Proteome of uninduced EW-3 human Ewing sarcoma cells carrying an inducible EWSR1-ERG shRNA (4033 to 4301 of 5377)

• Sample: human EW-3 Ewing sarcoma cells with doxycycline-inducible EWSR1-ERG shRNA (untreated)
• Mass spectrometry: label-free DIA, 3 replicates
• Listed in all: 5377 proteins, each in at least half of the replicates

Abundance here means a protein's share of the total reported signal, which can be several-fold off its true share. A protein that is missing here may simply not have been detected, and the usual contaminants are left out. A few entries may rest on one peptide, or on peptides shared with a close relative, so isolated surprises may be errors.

| rank | gene name | share (ppm) |
| --- | --- | --- |
| 4033 | MORC4 | 9.4 |
| 4034 | GTF2E1 | 9.4 |
| 4035 | ACTL6B | 9.4 |
| 4036 | TEKT5 | 9.4 |
| 4037 | LDLRAP1 | 9.4 |
| 4038 | XPO6 | 9.4 |
| 4039 | METTL1 | 9.4 |
| 4040 | PARG | 9.4 |
| 4041 | SMARCAD1 | 9.4 |
| 4042 | UTP25 | 9.4 |
| 4043 | NEU1 | 9.3 |
| 4044 | LAMC2 | 9.3 |
| 4045 | CARD9 | 9.3 |
| 4046 | MLLT1 | 9.3 |
| 4047 | DAG1 | 9.3 |
| 4048 | DMAP1 | 9.3 |
| 4049 | TBC1D10B | 9.3 |
| 4050 | YY1 | 9.2 |
| 4051 | ATE1 | 9.2 |
| 4052 | TSPAN3 | 9.2 |
| 4053 | TFB1M | 9.2 |
| 4054 | UBA52 | 9.2 |
| 4055 | WRNIP1 | 9.1 |
| 4056 | CUX1 | 9.1 |
| 4057 | PTPRA | 9.1 |
| 4058 | TFCP2 | 9.1 |
| 4059 | TENT4B | 9.1 |
| 4060 | TRAPPC5 | 9.1 |
| 4061 | ATPAF1 | 9.1 |
| 4062 | ALKAL2 | 9.1 |
| 4063 | TRAFD1 | 9.1 |
| 4064 | FBXL20 | 9.1 |
| 4065 | EMC4 | 9.1 |
| 4066 | RMND1 | 9.1 |
| 4067 | MRPL35 | 9 |
| 4068 | CDK12 | 9 |
| 4069 | RMND5A | 9 |
| 4070 | PINX1 | 9 |
| 4071 | KMT2D | 9 |
| 4072 | MXRA7 | 9 |
| 4073 | KPTN | 9 |
| 4074 | HMG20A | 9 |
| 4075 | RBBP9 | 9 |
| 4076 | PPP1R11 | 9 |
| 4077 | SETD7 | 9 |
| 4078 | PIP5K1A | 9 |
| 4079 | CTDSPL2 | 8.9 |
| 4080 | POLR3F | 8.9 |
| 4081 | WBP2 | 8.9 |
| 4082 | PAK1IP1 | 8.9 |
| 4083 | CD248 | 8.9 |
| 4084 | LAMTOR3 | 8.9 |
| 4085 | SMAP1 | 8.9 |
| 4086 | CLMP | 8.9 |
| 4087 | SLC35B2 | 8.9 |
| 4088 | BICD2 | 8.9 |
| 4089 | ELMO1 | 8.9 |
| 4090 | FBXO3 | 8.9 |
| 4091 | HS6ST2 | 8.8 |
| 4092 | PUDP | 8.8 |
| 4093 | RANBP6 | 8.8 |
| 4094 | KRT8 | 8.8 |
| 4095 | UBAC1 | 8.8 |
| 4096 | SCARB1 | 8.8 |
| 4097 | MALSU1 | 8.8 |
| 4098 | NOL7 | 8.8 |
| 4099 | FLYWCH2 | 8.8 |
| 4100 | RHOBTB3 | 8.7 |
| 4101 | RXRB | 8.7 |
| 4102 | VKORC1L1 | 8.7 |
| 4103 | MRPS21 | 8.7 |
| 4104 | SLC38A2 | 8.7 |
| 4105 | POGLUT2 | 8.7 |
| 4106 | MYO1E | 8.6 |
| 4107 | HS1BP3 | 8.6 |
| 4108 | MRM3 | 8.6 |
| 4109 | CCDC97 | 8.6 |
| 4110 | TRIM71 | 8.6 |
| 4111 | FLRT2 | 8.6 |
| 4112 | RWDD1 | 8.6 |
| 4113 | LCLAT1 | 8.6 |
| 4114 | LAMTOR4 | 8.6 |
| 4115 | IQGAP3 | 8.6 |
| 4116 | TAMM41 | 8.6 |
| 4117 | ARMH3 | 8.5 |
| 4118 | MAD1L1 | 8.5 |
| 4119 | TLR3 | 8.5 |
| 4120 | CBX4 | 8.5 |
| 4121 | SOAT1 | 8.5 |
| 4122 | MED20 | 8.5 |
| 4123 | TCEAL4 | 8.5 |
| 4124 | ECI1 | 8.5 |
| 4125 | POP4 | 8.5 |
| 4126 | PCF11 | 8.5 |
| 4127 | MORF4L2 | 8.5 |
| 4128 | PDCL | 8.5 |
| 4129 | TM7SF2 | 8.5 |
| 4130 | FBXO7 | 8.5 |
| 4131 | CUSTOS | 8.5 |
| 4132 | GPAM | 8.5 |
| 4133 | MGME1 | 8.4 |
| 4134 | LSM1 | 8.4 |
| 4135 | PBX3 | 8.4 |
| 4136 | DYNLT3 | 8.4 |
| 4137 | PTPN2 | 8.4 |
| 4138 | SUCO | 8.4 |
| 4139 | SLC38A10 | 8.4 |
| 4140 | ARFGAP3 | 8.4 |
| 4141 | VLDLR | 8.3 |
| 4142 | MYH6 | 8.3 |
| 4143 | ASL | 8.3 |
| 4144 | CILP | 8.3 |
| 4145 | GPX1 | 8.3 |
| 4146 | MYL6B | 8.3 |
| 4147 | PHF3 | 8.3 |
| 4148 | STX18 | 8.3 |
| 4149 | DPM3 | 8.3 |
| 4150 | LPCAT3 | 8.3 |
| 4151 | MPEG1 | 8.3 |
| 4152 | VCPIP1 | 8.3 |
| 4153 | SP1 | 8.3 |
| 4154 | CHUK | 8.3 |
| 4155 | POLG2 | 8.3 |
| 4156 | CENPK | 8.3 |
| 4157 | SIRT5 | 8.2 |
| 4158 | ZNF385A | 8.2 |
| 4159 | S100A13 | 8.2 |
| 4160 | PRKACG | 8.2 |
| 4161 | DHRS1 | 8.2 |
| 4162 | SRPK2 | 8.2 |
| 4163 | GGA1 | 8.2 |
| 4164 | CISD1 | 8.2 |
| 4165 | GEMIN2 | 8.2 |
| 4166 | TMEM167A | 8.1 |
| 4167 | HS2ST1 | 8.1 |
| 4168 | C5orf24 | 8.1 |
| 4169 | UXT | 8.1 |
| 4170 | SAAL1 | 8.1 |
| 4171 | TST | 8.1 |
| 4172 | TJAP1 | 8.1 |
| 4173 | SNAPIN | 8.1 |
| 4174 | PYCR1 | 8.1 |
| 4175 | RPS21 | 8.1 |
| 4176 | NDUFC2 | 8.1 |
| 4177 | EMC10 | 8.1 |
| 4178 | MVB12A | 8.1 |
| 4179 | BET1 | 8 |
| 4180 | CHD1L | 8 |
| 4181 | ATF7IP | 8 |
| 4182 | EXOG | 8 |
| 4183 | FBXW11 | 8 |
| 4184 | TMED8 | 8 |
| 4185 | RAB12 | 8 |
| 4186 | POLR1F | 8 |
| 4187 | MCRS1 | 8 |
| 4188 | BUD23 | 8 |
| 4189 | CD46 | 8 |
| 4190 | ZGPAT | 8 |
| 4191 | MAPKAPK2 | 8 |
| 4192 | VAMP4 | 8 |
| 4193 | HLA-G | 8 |
| 4194 | TRMT5 | 7.9 |
| 4195 | MT-ND2 | 7.9 |
| 4196 | MVK | 7.9 |
| 4197 | NEK7 | 7.9 |
| 4198 | ING3 | 7.9 |
| 4199 | RUSF1 | 7.9 |
| 4200 | TRMT61A | 7.9 |
| 4201 | ATF2 | 7.9 |
| 4202 | CRIM1 | 7.9 |
| 4203 | PCOLCE2 | 7.9 |
| 4204 | SNCA | 7.9 |
| 4205 | HAUS4 | 7.9 |
| 4206 | MRPS12 | 7.9 |
| 4207 | TNXB | 7.8 |
| 4208 | MAPK6 | 7.8 |
| 4209 | ALG5 | 7.8 |
| 4210 | UBL7 | 7.8 |
| 4211 | LARP4 | 7.8 |
| 4212 | TAF5L | 7.8 |
| 4213 | SPTLC2 | 7.8 |
| 4214 | ANAPC5 | 7.7 |
| 4215 | THEM6 | 7.7 |
| 4216 | TRAF6 | 7.7 |
| 4217 | PRR36 | 7.7 |
| 4218 | ZCCHC8 | 7.7 |
| 4219 | KIF20B | 7.7 |
| 4220 | SUMO2 | 7.7 |
| 4221 | MRPL30 | 7.7 |
| 4222 | PTPN9 | 7.7 |
| 4223 | SSC5D | 7.7 |
| 4224 | PAG1 | 7.6 |
| 4225 | HSP90AA5P | 7.6 |
| 4226 | DNAJC19 | 7.6 |
| 4227 | PAPSS2 | 7.6 |
| 4228 | MED24 | 7.6 |
| 4229 | PALM | 7.6 |
| 4230 | GATM | 7.6 |
| 4231 | GATAD2A | 7.6 |
| 4232 | GSTZ1 | 7.6 |
| 4233 | KNTC1 | 7.6 |
| 4234 | PRRC2B | 7.6 |
| 4235 | GUSB | 7.6 |
| 4236 | NRAS | 7.5 |
| 4237 | COMMD2 | 7.5 |
| 4238 | WDR89 | 7.5 |
| 4239 | NLRP2 | 7.5 |
| 4240 | NSUN4 | 7.4 |
| 4241 | MME | 7.4 |
| 4242 | ITCH | 7.4 |
| 4243 | MCM3AP | 7.4 |
| 4244 | MRPL54 | 7.4 |
| 4245 | MYPN | 7.4 |
| 4246 | ETFDH | 7.4 |
| 4247 | NCBP2AS2 | 7.4 |
| 4248 | MAIP1 | 7.4 |
| 4249 | DEGS1 | 7.4 |
| 4250 | LEG1 | 7.4 |
| 4251 | SPC25 | 7.4 |
| 4252 | MTM1 | 7.4 |
| 4253 | DHTKD1 | 7.3 |
| 4254 | HDAC7 | 7.3 |
| 4255 | RPP40 | 7.3 |
| 4256 | HECW2 | 7.3 |
| 4257 | MECP2 | 7.3 |
| 4258 | TSPAN5 | 7.3 |
| 4259 | URGCP | 7.3 |
| 4260 | PDE3A | 7.3 |
| 4261 | CRAT | 7.2 |
| 4262 | ZSCAN20 | 7.2 |
| 4263 | MFAP4 | 7.2 |
| 4264 | FUCA1 | 7.2 |
| 4265 | DSCC1 | 7.2 |
| 4266 | SCAF8 | 7.2 |
| 4267 | BRAT1 | 7.2 |
| 4268 | ITGA5 | 7.2 |
| 4269 | ARB2A | 7.1 |
| 4270 | AP4B1 | 7.1 |
| 4271 | CWF19L2 | 7.1 |
| 4272 | HYI | 7.1 |
| 4273 | CCDC50 | 7.1 |
| 4274 | CCNT1 | 7.1 |
| 4275 | TXNDC12 | 7.1 |
| 4276 | GOLGA7 | 7.1 |
| 4277 | GRK5 | 7.1 |
| 4278 | CRACD | 7.1 |
| 4279 | DCTN5 | 7.1 |
| 4280 | CWC15 | 7.1 |
| 4281 | NSD3 | 7 |
| 4282 | ARAF | 7 |
| 4283 | CPNE4 | 7 |
| 4284 | SLC12A9 | 7 |
| 4285 | ANPEP | 7 |
| 4286 | ABAT | 7 |
| 4287 | FANCD2 | 6.9 |
| 4288 | RYBP | 6.9 |
| 4289 | GPN1 | 6.9 |
| 4290 | CPNE8 | 6.9 |
| 4291 | KMT2B | 6.9 |
| 4292 | SIPA1L1 | 6.9 |
| 4293 | NXT1 | 6.9 |
| 4294 | NDRG2 | 6.9 |
| 4295 | FGD1 | 6.9 |
| 4296 | QNG1 | 6.9 |
| 4297 | TTL | 6.9 |
| 4298 | SDHC | 6.9 |
| 4299 | H1-2 | 6.9 |
| 4300 | CCN1 | 6.9 |
| 4301 | ADAM9 | 6.9 |